# N6,N6-Dimethyllysine

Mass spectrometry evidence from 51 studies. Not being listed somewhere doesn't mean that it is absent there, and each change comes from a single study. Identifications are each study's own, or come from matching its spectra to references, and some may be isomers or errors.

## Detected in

blood plasma (Homo sapiens); 12 studies
blood plasma (Mus musculus); 4 studies
blood serum (Mus musculus); 4 studies
urine (Homo sapiens); 3 studies
liver (Mus musculus); 3 studies
cecal contents (Mus musculus); 3 studies
heart (Mus musculus); 3 studies
A549 cells (Homo sapiens); 2 studies
feces (Homo sapiens); 2 studies
feces (microbial community with Homo sapiens); 2 studies
MDCK cells (Canis lupus familiaris); 1 study
feces (Canis lupus familiaris); 1 study
edible part (Capsicum annuum); 1 study
edible part (Cicer arietinum); 1 study
embryo (Danio rerio); 1 study
head (Drosophila melanogaster); 1 study
cultured cells (Eggerthella lenta); 1 study
cultured cells (Fusobacterium nucleatum); 1 study
A549 cells (Homo sapiens with Rickettsia parkeri); 1 study
blood serum (Homo sapiens); 1 study
blood serum (Homo sapiens with Plasmodium falciparum); 1 study
thyroid (Homo sapiens); 1 study
fallopian tube epithelial cells (Homo sapiens); 1 study
cerebrospinal fluid (Homo sapiens); 1 study
vitreous humor (Homo sapiens); 1 study
IMR-90 cells (Homo sapiens); 1 study
blood plasma (Mus musculus with Plasmodium chabaudi); 1 study
cecal contents (Mus musculus with Eggerthella lenta); 1 study
large intestine contents (Mus musculus); 1 study
large intestine contents (Mus musculus with Eggerthella lenta); 1 study
small intestine contents (Mus musculus); 1 study
small intestine contents (Mus musculus with Eggerthella lenta); 1 study
cultured kidney cells (Mus musculus); 1 study
colon mucosa (Mus musculus); 1 study
proximal small intestine contents (Mus musculus); 1 study
mid small intestine contents (Mus musculus); 1 study
distal small intestine contents (Mus musculus); 1 study
colon contents (Mus musculus); 1 study
brain (Mus musculus); 1 study
cerebral cortex (Mus musculus); 1 study
feces (Mus musculus); 1 study
CD4+ T cells (Mus musculus); 1 study
portal vein plasma (Mus musculus); 1 study
edible part (Musa acuminata); 1 study
rumen fluid (Ovis aries); 1 study
blood plasma (Rattus norvegicus); 1 study
hippocampus (Rattus norvegicus); 1 study
cortex (Rattus norvegicus); 1 study
hypothalamus (Rattus norvegicus); 1 study
gastrocnemius muscle (Rattus norvegicus); 1 study
heart (Rattus norvegicus); 1 study
kidney (Rattus norvegicus); 1 study
adrenal gland (Rattus norvegicus); 1 study
colon (Rattus norvegicus); 1 study
spleen (Rattus norvegicus); 1 study
ovary (Rattus norvegicus); 1 study
lung (Rattus norvegicus); 1 study
small intestine (Rattus norvegicus); 1 study
liver (Rattus norvegicus); 1 study
brown adipose tissue (Rattus norvegicus); 1 study
white adipose tissue (Rattus norvegicus); 1 study
vena cava (Rattus norvegicus); 1 study
edible part (Solanum lycopersicum); 1 study
edible part (Solanum tuberosum); 1 study
cultured cells (Trypanosoma brucei brucei); 1 study
cultured cells (Veillonella parvula); 1 study
edible part (Zea mays); 1 study
feces (microbial community with Mus musculus); 1 study

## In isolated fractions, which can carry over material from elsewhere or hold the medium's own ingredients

egg, polar extract (Apis mellifera); 1 study
HT-29 cells, culture medium (Homo sapiens); 1 study
Caco-2 cells, culture medium (Homo sapiens); 1 study
cultured cells, culture medium (Veillonella parvula); 1 study

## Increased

plasma of female NZO/HILtJ mice | Plasmodium chabaudi infection vs uninfected | 2x (n=10)
anaerobic liquid cultures of Eggerthella lenta (cells and medium) | 48 h vs 6 h of growth in Mega-R medium | 1.6x (n=3)
feces of infants and young children | age 2 months vs birth | 2.2x (n=40)
feces of infants and young children | age 6 months vs birth | 2.9x (n=40)
feces of infants and young children | age 24 months vs birth | 2.5x (n=40)
feces of adult male C57BL/6 mice | Altered Schaedler flora colonization vs germ-free | 1.8x (n=6)
feces of adult male C57BL/6 mice | specific pathogen free microbiota vs germ-free | 1.8x (n=6)

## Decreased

in vitro differentiated CD4+ T cells from wild-type C57BL/6 mice | Th17 conditions vs no added cytokines, wild type | 1.8x (n=3)
liver of adult mice | intermittent fasting vs ad libitum feeding, in Tbx3 knockout mice | 3.3x (n=3)
canine MDCK kidney cells | Exoc5 knockdown vs control | 2x (n=6)

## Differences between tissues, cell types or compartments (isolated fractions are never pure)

Mus musculus | portal vein vs cardiac plasma, 129S6 mice | 1.6x lower (n=6)